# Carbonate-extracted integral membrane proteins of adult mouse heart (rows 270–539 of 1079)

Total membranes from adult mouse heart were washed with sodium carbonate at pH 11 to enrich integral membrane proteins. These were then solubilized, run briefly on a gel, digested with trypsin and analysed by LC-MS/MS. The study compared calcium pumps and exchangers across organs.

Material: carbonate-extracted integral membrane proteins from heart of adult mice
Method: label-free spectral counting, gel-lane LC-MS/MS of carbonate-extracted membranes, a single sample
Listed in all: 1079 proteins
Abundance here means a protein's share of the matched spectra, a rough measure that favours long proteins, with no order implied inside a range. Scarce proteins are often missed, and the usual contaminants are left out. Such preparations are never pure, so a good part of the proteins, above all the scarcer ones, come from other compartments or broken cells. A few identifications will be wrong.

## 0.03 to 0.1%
Abcb1a (ATP-dependent translocase ABCB1) [P21447]: annotated in: cell membrane and apical cell membrane; Abcb6 (ATP-binding cassette sub-family B member 6) [Q9DC29]: annotated in: cell membrane and mitochondrion; Abcc9 (ATP-binding cassette sub-family C member 9) [P70170]: annotated in: membrane; Acsl5 (Long-chain-fatty-acid--CoA ligase 5) [Q8JZR0]: annotated in: mitochondrion and endoplasmic reticulum; Acsl6 (Long-chain-fatty-acid--CoA ligase 6) [Q91WC3]: annotated in: mitochondrion and peroxisome; Acss1 (Acetyl-coenzyme A synthetase 2-like, mitochondrial) [Q99NB1]: annotated in: mitochondrion; Actn3 (Alpha-actinin-3) [O88990]; Afg3l1 (Mitochondrial inner membrane m-AAA protease component AFG3L1) [Q920A7]: annotated in: mitochondrion; Agk (Acylglycerol kinase, mitochondrial) [Q9ESW4]: annotated in: mitochondrion; Akap1 (A-kinase anchor protein 1, mitochondrial) [O08715]: annotated in: mitochondrion and endoplasmic reticulum; Aldh3a2 (Aldehyde dehydrogenase family 3 member A2) [P47740]: annotated in: membrane and microsome membrane; Aldh6a1 (Methylmalonate-semialdehyde/malonate-semialdehyde dehydrogenase [acylating], mitochondrial) [Q9EQ20]: annotated in: mitochondrion; Anxa2 (Annexin A2) [P07356]: annotated in: secreted and extracellular space; Anxa6 (Annexin A6) [P14824]: annotated in: cytoplasm and melanosome; Aoc3 (Amine oxidase [copper-containing] 3) [O70423]: annotated in: cell membrane; Apoe (Apolipoprotein E) [P08226]: annotated in: secreted and extracellular space; Apoh (Beta-2-glycoprotein 1) [Q01339]: annotated in: secreted; Apoo (MICOS complex subunit Mic26) [Q9DCZ4]: annotated in: mitochondrion and endoplasmic reticulum; Art3 (Ecto-ADP-ribosyltransferase 3) [Q8R2G4]: annotated in: cell membrane; Atl3 (Atlastin-3) [Q91YH5]: annotated in: endoplasmic reticulum; Atp2b1 (Plasma membrane calcium-transporting ATPase 1) [G5E829]: annotated in: cell membrane and basolateral cell membrane; Atp2b4 (Plasma membrane calcium-transporting ATPase 4) [Q6Q477]: annotated in: membrane and cell projection.
Atp5f1d (ATP synthase F(1) complex subunit delta, mitochondrial) [Q9D3D9]: annotated in: mitochondrion; Atp5mj (ATP synthase F(0) complex subunit j, mitochondrial) [P56379]: annotated in: mitochondrion; Atp5mk (ATP synthase F(0) complex subunit k, mitochondrial) [Q78IK2]: annotated in: mitochondrion; Atp5pf (ATP synthase peripheral stalk subunit F6, mitochondrial) [P97450]: annotated in: mitochondrion; Bcam (Basal cell adhesion molecule) [Q9R069]: annotated in: cell membrane; Bcl2l13 (Bcl-2-like protein 13) [P59017]: annotated in: mitochondrion; Bcs1l (Mitochondrial chaperone BCS1) [Q9CZP5]: annotated in: mitochondrion; Bdh1 (D-beta-hydroxybutyrate dehydrogenase, mitochondrial) [Q80XN0]: annotated in: mitochondrion; Cav1 (Caveolin-1) [P49817]: annotated in: Golgi and cell membrane; Cavin2 (Caveolae-associated protein 2) [Q63918]: annotated in: cytoplasm and cytosol; Cavin4 (Caveolae-associated protein 4) [A2AMM0]: annotated in: cytoplasm and myofibril; Ccdc47 (PAT complex subunit CCDC47) [Q9D024]: annotated in: endoplasmic reticulum and rough endoplasmic reticulum membrane; Cdh13 (Cadherin-13) [Q9WTR5]: annotated in: cell membrane and cytoplasm; Col6a2 (Collagen alpha-2(VI) chain) [Q02788]: annotated in: secreted and extracellular space; Coq8a (Atypical kinase COQ8A, mitochondrial) [Q60936]: annotated in: mitochondrion; Cox15 (Heme A synthase COX15) [Q8BJ03]: annotated in: mitochondrion; Cox6a1 (Cytochrome c oxidase subunit 6A1, mitochondrial) [P43024]: annotated in: mitochondrion; Cox7a1 (Cytochrome c oxidase subunit 7A1, mitochondrial) [P56392]: annotated in: mitochondrion; Cox7a2 (Cytochrome c oxidase subunit 7A2, mitochondrial) [P48771]: annotated in: mitochondrion; Cox7c (Cytochrome c oxidase subunit 7C, mitochondrial) [P17665]: annotated in: mitochondrion; Cox8b (Cytochrome c oxidase subunit 8B, mitochondrial) [P48772]: annotated in: mitochondrion; Cryab (Alpha-crystallin B chain) [P23927]: annotated in: cytoplasm and cytosol.
Csrp3 (Cysteine and glycine-rich protein 3) [P50462]: annotated in: nucleus and cytoplasm; Ctnna1 (Catenin alpha-1) [P26231]: annotated in: cytoplasm and cytoskeleton; Ctnnb1 (Catenin beta-1) [Q02248]: annotated in: cytoplasm and nucleus; Ctsd (Cathepsin D) [P18242]: annotated in: lysosome and melanosome; Cyb5a (Cytochrome b5) [P56395]: annotated in: endoplasmic reticulum and microsome membrane; Cyb5b (Cytochrome b5 type B) [Q9CQX2]: annotated in: mitochondrion; Cyb5r1 (NADH-cytochrome b5 reductase 1) [Q9DB73]: annotated in: membrane; Cyp4b1 (Cytochrome P450 4B1) [Q64462]: annotated in: endoplasmic reticulum and microsome membrane; Dbt (Lipoamide acyltransferase component of branched-chain alpha-keto acid dehydrogenase complex, mitochondrial) [P53395]: annotated in: mitochondrion; Dcakd (Dephospho-CoA kinase domain-containing protein) [Q8BHC4]; Ddost (Dolichyl-diphosphooligosaccharide--protein glycosyltransferase 48 kDa subunit) [O54734]: annotated in: endoplasmic reticulum; Dhodh (Dihydroorotate dehydrogenase (quinone), mitochondrial) [O35435]: annotated in: mitochondrion; Dlst (Dihydrolipoyllysine-residue succinyltransferase component of 2-oxoglutarate dehydrogenase complex, mitochondrial) [Q9D2G2]: annotated in: mitochondrion and nucleus; Dpp4 (Dipeptidyl peptidase 4) [P28843]: annotated in: secreted and cell membrane; Dtna (Dystrobrevin alpha) [Q9D2N4]: annotated in: cytoplasm and synapse; Ech1 (Delta(3,5)-Delta(2,4)-dienoyl-CoA isomerase, mitochondrial) [O35459]: annotated in: mitochondrion and peroxisome; Echs1 (Enoyl-CoA hydratase, mitochondrial) [Q8BH95]: annotated in: mitochondrion; Eci1 (Enoyl-CoA delta isomerase 1, mitochondrial) [P42125]: annotated in: mitochondrion; Eef1a1 (Elongation factor 1-alpha 1) [P10126]: annotated in: cytoplasm and nucleus; Eef1a2 (Elongation factor 1-alpha 2) [P62631]: annotated in: endoplasmic reticulum; Eef2 (Elongation factor 2) [P58252]: annotated in: cytoplasm and nucleus; Emc1 (ER membrane protein complex subunit 1) [Q8C7X2]: annotated in: endoplasmic reticulum.
Eno1 (Alpha-enolase) [P17182]: annotated in: cytoplasm and cell membrane; Entpd2 (Ectonucleoside triphosphate diphosphohydrolase 2) [O55026]: annotated in: cell membrane; Esyt2 (Extended synaptotagmin-2) [Q3TZZ7]: annotated in: cell membrane and endoplasmic reticulum; Etfb (Electron transfer flavoprotein subunit beta) [Q9DCW4]: annotated in: mitochondrion; Ezr (Ezrin) [P26040]: annotated in: apical cell membrane and cell projection; Fabp4 (Fatty acid-binding protein, adipocyte) [P04117]: annotated in: cytoplasm and nucleus; Fam162a (Protein FAM162A) [Q9D6U8]: annotated in: mitochondrion; Fam210a (Protein FAM210A) [Q8BGY7]: annotated in: membrane and mitochondrion; Fga (Fibrinogen alpha chain) [E9PV24]: annotated in: secreted; Fgg (Fibrinogen gamma chain) [Q8VCM7]: annotated in: secreted; Fis1 (Mitochondrial fission 1 protein) [Q9CQ92]: annotated in: mitochondrion and peroxisome; Fkbp8 (Peptidyl-prolyl cis-trans isomerase FKBP8) [O35465]: annotated in: mitochondrion; Flnc (Filamin-C) [Q8VHX6]: annotated in: cytoplasm and membrane; Fmo1 (Flavin-containing monooxygenase 1) [P50285]: annotated in: endoplasmic reticulum; Fmo2 (Dimethylaniline monooxygenase [N-oxide-forming] 2) [Q8K2I3]: annotated in: microsome membrane and endoplasmic reticulum; Fn1 (Fibronectin) [P11276]: annotated in: secreted and extracellular space; Fundc2 (FUN14 domain-containing protein 2) [Q9D6K8]: annotated in: mitochondrion and nucleus; Ganab (Neutral alpha-glucosidase AB) [Q8BHN3]: annotated in: endoplasmic reticulum and Golgi; Gatd3 (Glutamine amidotransferase-like class 1 domain-containing protein 3, mitochondrial) [Q9D172]: annotated in: mitochondrion; Gdi2 (Rab GDP dissociation inhibitor beta) [Q61598]: annotated in: cytoplasm and membrane; Ghitm (Growth hormone-inducible transmembrane protein) [Q91VC9]: annotated in: mitochondrion; Glud1 (Glutamate dehydrogenase 1, mitochondrial) [P26443]: annotated in: mitochondrion and endoplasmic reticulum.
Gna11 (Guanine nucleotide-binding protein subunit alpha-11) [P21278]: annotated in: cell membrane and cytoplasm; Gnao1 (Guanine nucleotide-binding protein G(o) subunit alpha) [P18872]: annotated in: cell membrane and membrane; Gnpat (Dihydroxyacetone phosphate acyltransferase) [P98192]: annotated in: peroxisome; Got1 (Aspartate aminotransferase, cytoplasmic) [P05201]: annotated in: cytoplasm; Gpam (Glycerol-3-phosphate acyltransferase 1, mitochondrial) [Q61586]: annotated in: mitochondrion; Gpx4 (Phospholipid hydroperoxide glutathione peroxidase GPX4) [O70325]: annotated in: mitochondrion and cytoplasm; Gstk1 (Glutathione S-transferase kappa 1) [Q9DCM2]: annotated in: mitochondrion; Gstm1 (Glutathione S-transferase Mu 1) [P10649]: annotated in: cytoplasm; H4c1 (Histone H4) [P62806]: annotated in: nucleus and chromosome; Hbb-b2 (Hemoglobin subunit beta-2) [P02089]; Hccs (Holocytochrome c-type synthase) [P53702]: annotated in: mitochondrion and membrane; Hmox2 (Heme oxygenase 2) [O70252]: annotated in: microsome membrane and endoplasmic reticulum; Hsd17b11 (Estradiol 17-beta-dehydrogenase 11) [Q9EQ06]: annotated in: endoplasmic reticulum and lipid droplet; Hsdl2 (Hydroxysteroid dehydrogenase-like protein 2) [Q2TPA8]: annotated in: peroxisome and mitochondrion; Idh3a (Isocitrate dehydrogenase [NAD] subunit alpha, mitochondrial) [Q9D6R2]: annotated in: mitochondrion; Idh3g (Isocitrate dehydrogenase [NAD] subunit gamma 1, mitochondrial) [P70404]: annotated in: mitochondrion; Inpp5a (Inositol polyphosphate-5-phosphatase A) [Q7TNC9]: annotated in: cell membrane and cell projection; Itga6 (Integrin alpha-6) [Q61739]: annotated in: cell membrane; Itgb3 (Integrin beta-3) [O54890]: annotated in: cell membrane and cell projection; Ivd (Isovaleryl-CoA dehydrogenase, mitochondrial) [Q9JHI5]: annotated in: mitochondrion; Jup (Junction plakoglobin) [Q02257]: annotated in: cell junction and adherens junction; Kel (Kell blood group glycoprotein homolog) [Q9EQF2]: annotated in: cell membrane.
Kif5b (Kinesin-1 heavy chain) [Q61768]: annotated in: cytoplasm and cytoskeleton; Lactb (Serine beta-lactamase-like protein LACTB, mitochondrial) [Q9EP89]: annotated in: mitochondrion; Lama2 (Laminin subunit alpha-2) [Q60675]: annotated in: secreted and extracellular space; Lamb1 (Laminin subunit beta-1) [P02469]: annotated in: secreted and extracellular space; Lamb2 (Laminin subunit beta-2) [Q61292]: annotated in: secreted and extracellular space; Lamc1 (Laminin subunit gamma-1) [P02468]: annotated in: secreted and extracellular space; Ldb3 (LIM domain-binding protein 3) [Q9JKS4]: annotated in: cytoplasm and perinuclear region; Ldha (L-lactate dehydrogenase A chain) [P06151]: annotated in: cytoplasm; Ldhb (L-lactate dehydrogenase B chain) [P16125]: annotated in: cytoplasm and mitochondrion; Lman1 (Protein ERGIC-53) [Q9D0F3]: annotated in: endoplasmic reticulum and Golgi; Lman2 (Vesicular integral-membrane protein VIP36) [Q9DBH5]: annotated in: Golgi; Lmna (Prelamin-A/C) [P48678]: annotated in: nucleus and nucleoplasm; Lmnb1 (Lamin-B1) [P14733]: annotated in: nucleus; Lpl (Lipoprotein lipase) [P11152]: annotated in: cell membrane and secreted; Lrp1 (Prolow-density lipoprotein receptor-related protein 1) [Q91ZX7]: annotated in: cell membrane and membrane; Lrpprc (Leucine-rich PPR motif-containing protein, mitochondrial) [Q6PB66]: annotated in: mitochondrion and nucleus; Lrrc59 (Leucine-rich repeat-containing protein 59) [Q922Q8]: annotated in: microsome membrane and endoplasmic reticulum; Lyn (Tyrosine-protein kinase Lyn) [P25911]: annotated in: cell membrane and nucleus; Maoa (Amine oxidase [flavin-containing] A) [Q64133]: annotated in: mitochondrion; Mavs (Mitochondrial antiviral-signaling protein) [Q8VCF0]: annotated in: mitochondrion and peroxisome; Mccc1 (Methylcrotonoyl-CoA carboxylase subunit alpha, mitochondrial) [Q99MR8]: annotated in: mitochondrion; Mcur1 (Mitochondrial calcium uniporter regulator 1) [Q9CXD6]: annotated in: mitochondrion.
Mdh1 (Malate dehydrogenase, cytoplasmic) [P14152]: annotated in: cytoplasm and cytosol; Mff (Mitochondrial fission factor) [Q6PCP5]: annotated in: mitochondrion and peroxisome; Mfge8 (Lactadherin) [P21956]: annotated in: membrane and secreted; Mfn2 (Mitofusin-2) [Q80U63]: annotated in: mitochondrion; Mgll (Monoglyceride lipase) [O35678]: annotated in: cytoplasm and cytosol; Mia3 (Transport and Golgi organization protein 1 homolog) [Q8BI84]: annotated in: endoplasmic reticulum; Mlec (Malectin) [Q6ZQI3]: annotated in: endoplasmic reticulum; Mpv17 (Mitochondrial inner membrane protein Mpv17) [P19258]: annotated in: mitochondrion; Mpz (Myelin protein P0) [P27573]: annotated in: cell membrane; mt-Nd2 (NADH-ubiquinone oxidoreductase chain 2) [P03893]: annotated in: mitochondrion; Mtarc2 (Mitochondrial amidoxime reducing component 2) [Q922Q1]: annotated in: mitochondrion and peroxisome; Mtch1 (Mitochondrial carrier homolog 1) [Q791T5]: annotated in: mitochondrion; Mtfp1 (Mitochondrial fission process protein 1) [Q9CRB8]: annotated in: mitochondrion; Mtx1 (Metaxin-1) [P47802]: annotated in: mitochondrion; Mtx2 (Metaxin-2) [O88441]: annotated in: mitochondrion; Myl2 (Myosin regulatory light chain 2, ventricular/cardiac muscle isoform) [P51667]: annotated in: cytoplasm and myofibril; Myl3 (Myosin light chain 3) [P09542]; Myo1c (Unconventional myosin-Ic) [Q9WTI7]: annotated in: cytoplasm and nucleus; Myof (Myoferlin) [Q69ZN7]: annotated in: cell membrane and nucleus; Myom1 (Myomesin-1) [Q62234]: annotated in: cytoplasm and myofibril; Ndrg2 (Protein NDRG2) [Q9QYG0]: annotated in: cytoplasm and perinuclear region; Ndufa1 (NADH dehydrogenase [ubiquinone] 1 alpha subcomplex subunit 1) [O35683]: annotated in: mitochondrion.
Ndufa2 (NADH dehydrogenase [ubiquinone] 1 alpha subcomplex subunit 2) [Q9CQ75]: annotated in: mitochondrion; Ndufa3 (NADH dehydrogenase [ubiquinone] 1 alpha subcomplex subunit 3) [Q9CQ91]: annotated in: mitochondrion; Ndufab1 (Acyl carrier protein, mitochondrial) [Q9CR21]: annotated in: mitochondrion; Ndufaf2 (NADH dehydrogenase [ubiquinone] 1 alpha subcomplex assembly factor 2) [Q59J78]: annotated in: mitochondrion; Ndufaf3 (NADH dehydrogenase [ubiquinone] 1 alpha subcomplex assembly factor 3) [Q9JKL4]: annotated in: nucleus and mitochondrion; Ndufaf4 (NADH dehydrogenase [ubiquinone] 1 alpha subcomplex assembly factor 4) [Q9D1H6]: annotated in: mitochondrion and membrane; Ndufb3 (NADH dehydrogenase [ubiquinone] 1 beta subcomplex subunit 3) [Q9CQZ6]: annotated in: mitochondrion; Nid1 (Nidogen-1) [P10493]: annotated in: secreted and extracellular space; Nme2 (Nucleoside diphosphate kinase B) [Q01768]: annotated in: cytoplasm and cell projection; Nomo1 (BOS complex subunit NOMO1) [Q6GQT9]: annotated in: endoplasmic reticulum; Nptn (Neuroplastin) [P97300]: annotated in: cell membrane and postsynaptic density; Oxct1 (Succinyl-CoA:3-ketoacid coenzyme A transferase 1, mitochondrial) [Q9D0K2]: annotated in: mitochondrion; P4hb (Protein disulfide-isomerase) [P09103]: annotated in: endoplasmic reticulum and melanosome; Pacsin3 (Protein kinase C and casein kinase II substrate protein 3) [Q99JB8]: annotated in: cytoplasm and cell membrane; Pam (Peptidyl-glycine alpha-amidating monooxygenase) [P97467]: annotated in: cytoplasmic vesicle and secretory vesicle membrane; Parl (Presenilin-associated rhomboid-like protein, mitochondrial) [Q5XJY4]: annotated in: mitochondrion and nucleus; Pcyox1 (Prenylcysteine oxidase 1) [Q9CQF9]: annotated in: lysosome; Pdhb (Pyruvate dehydrogenase E1 component subunit beta, mitochondrial) [Q9D051]: annotated in: mitochondrion; Pdhx (Pyruvate dehydrogenase protein X component, mitochondrial) [Q8BKZ9]: annotated in: mitochondrion; Perm1 (PGC-1 and ERR-induced regulator in muscle protein 1) [Q149B8]: annotated in: cytoplasm and nucleus; Pgam2 (Phosphoglycerate mutase 2) [O70250]; Pgk1 (Phosphoglycerate kinase 1) [P09411]: annotated in: cytoplasm and cytosol.
Pkp2 (Plakophilin-2) [Q9CQ73]: annotated in: nucleus and cell junction; Plin1 (Perilipin-1) [Q8CGN5]: annotated in: endoplasmic reticulum and lipid droplet; Pln (Phospholamban) [P61014]: annotated in: endoplasmic reticulum and sarcoplasmic reticulum membrane; Plxnb2 (Plexin-B2) [B2RXS4]: annotated in: cell membrane; Popdc1 (Popeye domain-containing protein 1) [Q9ES83]: annotated in: lateral cell membrane and cell junction; Ppp1r3a (Protein phosphatase 1 regulatory subunit 3A) [Q99MR9]: annotated in: membrane; Prdx1 (Peroxiredoxin-1) [P35700]: annotated in: cytoplasm; Prdx2 (Peroxiredoxin-2) [Q61171]: annotated in: cytoplasm; Prodh (Proline dehydrogenase 1, mitochondrial) [Q9WU79]: annotated in: mitochondrion; Prxl2a (Peroxiredoxin-like 2A) [Q9CYH2]: annotated in: cytoplasm and secreted; Ptgis (Prostacyclin synthase) [O35074]: annotated in: endoplasmic reticulum; Pygb (Glycogen phosphorylase, brain form) [Q8CI94]; Pzp (Pregnancy zone protein) [Q61838]: annotated in: secreted; Rab10 (Ras-related protein Rab-10) [P61027]: annotated in: cytoplasmic vesicle membrane and Golgi; Rab11b (Ras-related protein Rab-11B) [P46638]: annotated in: recycling endosome membrane and cytoplasmic vesicle; Rab12 (Ras-related protein Rab-12) [P35283]: annotated in: recycling endosome membrane and lysosome; Rab18 (Ras-related protein Rab-18) [P35293]: annotated in: endoplasmic reticulum and Golgi; Rab21 (Ras-related protein Rab-21) [P35282]: annotated in: endoplasmic reticulum and Golgi; Rab2a (Ras-related protein Rab-2A) [P53994]: annotated in: endoplasmic reticulum and melanosome; Rab35 (Ras-related protein Rab-35) [Q6PHN9]: annotated in: cell membrane and membrane; Rab5c (Ras-related protein Rab-5C) [P35278]: annotated in: cell membrane and early endosome membrane; Rab6a (Ras-related protein Rab-6A) [P35279]: annotated in: Golgi and cytoplasmic vesicle.
Rab7a (Ras-related protein Rab-7a) [P51150]: annotated in: cytoplasmic vesicle and phagosome membrane; Rac1 (Ras-related C3 botulinum toxin substrate 1) [P63001]: annotated in: cell membrane and melanosome; Rala (Ras-related protein Ral-A) [P63321]: annotated in: cell membrane and cleavage furrow; Rap1b (Ras-related protein Rap-1b) [Q99JI6]: annotated in: cell membrane and cytoplasm; Rdh13 (Retinol dehydrogenase 13) [Q8CEE7]: annotated in: mitochondrion; Rdh14 (Retinol dehydrogenase 14) [Q9ERI6]; Rhot2 (Mitochondrial Rho GTPase 2) [Q8JZN7]: annotated in: mitochondrion; Rpl10 (Large ribosomal subunit protein uL16) [Q6ZWV3]: annotated in: cytoplasm; Rpl13 (Large ribosomal subunit protein eL13) [P47963]: annotated in: cytoplasm; Rpl28 (Large ribosomal subunit protein eL28) [P41105]: annotated in: cytoplasm; Rpl4 (Large ribosomal subunit protein uL4) [Q9D8E6]: annotated in: cytoplasm; Rpl7 (Large ribosomal subunit protein uL30) [P14148]: annotated in: cytoplasm; Rpl7a (Large ribosomal subunit protein eL8) [P12970]: annotated in: cytoplasm; Rps27a (Ubiquitin-ribosomal protein eS31 fusion protein) [P62983]: annotated in: cytoplasm and nucleus; Rras (Ras-related protein R-Ras) [P10833]: annotated in: cell membrane; Rtn2 (Reticulon-2) [O70622]: annotated in: endoplasmic reticulum and sarcoplasmic reticulum membrane; Ryr1 (Ryanodine receptor 1) [E9PZQ0]: annotated in: sarcoplasmic reticulum membrane; Scarb2 (Lysosome membrane protein 2) [O35114]: annotated in: lysosome; Sco1 (Protein SCO1 homolog, mitochondrial) [Q5SUC9]: annotated in: mitochondrion; Sdhd (Succinate dehydrogenase [ubiquinone] cytochrome b small subunit, mitochondrial) [Q9CXV1]: annotated in: mitochondrion; Sdr39u1 (Epimerase family protein SDR39U1) [Q5M8N4]; Sec22b (Vesicle-trafficking protein SEC22b) [O08547]: annotated in: endoplasmic reticulum and Golgi.
Sec61a1 (Protein transport protein Sec61 subunit alpha isoform 1) [P61620]: annotated in: endoplasmic reticulum; Serpina1d (Alpha-1-antitrypsin 1-4) [Q00897]: annotated in: secreted; Serpina3k (Serine protease inhibitor A3K) [P07759]: annotated in: secreted; Serpinh1 (Serpin H1) [P19324]: annotated in: endoplasmic reticulum; Sfxn1 (Sideroflexin-1) [Q99JR1]: annotated in: mitochondrion; Sfxn3 (Sideroflexin-3) [Q91V61]: annotated in: mitochondrion; Sgca (Alpha-sarcoglycan) [P82350]: annotated in: cell membrane and sarcolemma; Sgcb (Beta-sarcoglycan) [P82349]: annotated in: cell membrane and sarcolemma; Sgcd (Delta-sarcoglycan) [P82347]: annotated in: cell membrane and sarcolemma; Slc14a1 (Urea transporter 1) [Q8VHL0]: annotated in: cell membrane and basolateral cell membrane; Slc16a10 (Monocarboxylate transporter 10) [Q3U9N9]: annotated in: cell membrane and basolateral cell membrane; Slc25a1 (Tricarboxylate transport protein, mitochondrial) [Q8JZU2]: annotated in: mitochondrion; Slc25a22 (Mitochondrial glutamate carrier 1) [Q9D6M3]: annotated in: mitochondrion; Slc25a46 (Mitochondrial outer membrane protein SLC25A46) [Q9CQS4]: annotated in: mitochondrion; Slc25a51 (Mitochondrial nicotinamide adenine dinucleotide transporter SLC25A51) [Q5HZI9]: annotated in: mitochondrion; Slc2a4 (Solute carrier family 2, facilitated glucose transporter member 4) [P14142]: annotated in: cell membrane and endomembrane system; Slc30a9 (Proton-coupled zinc antiporter SLC30A9, mitochondrial) [Q5IRJ6]: annotated in: mitochondrion and nucleus; Slc3a2 (Amino acid transporter heavy chain SLC3A2) [P10852]: annotated in: apical cell membrane and cell membrane; Slc43a1 (Large neutral amino acids transporter small subunit 3) [Q8BSM7]: annotated in: cell membrane and apical cell membrane; Steap3 (Metalloreductase STEAP3) [Q8CI59]: annotated in: endosome membrane; Stoml2 (Stomatin-like protein 2, mitochondrial) [Q99JB2]: annotated in: cell membrane and mitochondrion; Stt3a (Dolichyl-diphosphooligosaccharide--protein glycosyltransferase subunit STT3A) [P46978]: annotated in: endoplasmic reticulum.
Stx12 (Syntaxin-12) [Q9ER00]: annotated in: endosome membrane and Golgi; Suclg1 (Succinate--CoA ligase [ADP/GDP-forming] subunit alpha, mitochondrial) [Q9WUM5]: annotated in: mitochondrion; Suox (Sulfite oxidase, mitochondrial) [Q8R086]: annotated in: mitochondrion; Surf1 (Surfeit locus protein 1) [P09925]: annotated in: mitochondrion; Tecr (Very-long-chain enoyl-CoA reductase) [Q9CY27]: annotated in: endoplasmic reticulum; Tgm2 (Protein-glutamine gamma-glutamyltransferase 2) [P21981]: annotated in: cytoplasm and cytosol; Timm21 (Mitochondrial import inner membrane translocase subunit Tim21) [Q8CCM6]: annotated in: mitochondrion; Timm29 (Mitochondrial import inner membrane translocase subunit Tim29) [Q8BGX2]: annotated in: mitochondrion; Timm44 (Mitochondrial import inner membrane translocase subunit TIM44) [O35857]: annotated in: mitochondrion; Tln1 (Talin-1) [P26039]: annotated in: cell projection and ruffle membrane; Tmed4 (Transmembrane emp24 domain-containing protein 4) [Q8R1V4]: annotated in: endoplasmic reticulum; Tmem126a (Transmembrane protein 126A) [Q9D8Y1]: annotated in: mitochondrion; Tmem38a (Trimeric intracellular cation channel type A) [Q3TMP8]: annotated in: sarcoplasmic reticulum membrane and nucleus; Tmem65 (Transmembrane protein 65) [Q4VAE3]: annotated in: cell membrane and mitochondrion; Tmx2 (Thioredoxin-related transmembrane protein 2) [Q9D710]: annotated in: endoplasmic reticulum and mitochondrion; Tpi1 (Triosephosphate isomerase) [P17751]: annotated in: cytoplasm; Tspo (Translocator protein) [P50637]: annotated in: mitochondrion and membrane; Ucp3 (Putative mitochondrial transporter UCP3) [P56501]: annotated in: mitochondrion; Uqcr10 (Cytochrome b-c1 complex subunit 9) [Q8R1I1]: annotated in: mitochondrion; Uqcrh (Cytochrome b-c1 complex subunit 6, mitochondrial) [P99028]: annotated in: mitochondrion; Vapa (Vesicle-associated membrane protein-associated protein A) [Q9WV55]: annotated in: endoplasmic reticulum and cell membrane; Vapb (Vesicle-associated membrane protein-associated protein B) [Q9QY76]: annotated in: endoplasmic reticulum.
Vcp (Transitional endoplasmic reticulum ATPase) [Q01853]: annotated in: cytoplasm and cytosol; Vwa8 (von Willebrand factor A domain-containing protein 8) [Q8CC88]: annotated in: mitochondrion; Wfs1 (Wolframin) [P56695]: annotated in: endoplasmic reticulum and cytoplasmic vesicle; Yme1l1 (ATP-dependent zinc metalloprotease YME1L1) [O88967]: annotated in: mitochondrion; Ywhaz (14-3-3 protein zeta/delta) [P63101]: annotated in: cytoplasm and melanosome; Zmpste24 (CAAX prenyl protease 1 homolog) [Q80W54]: annotated in: endoplasmic reticulum and nucleus.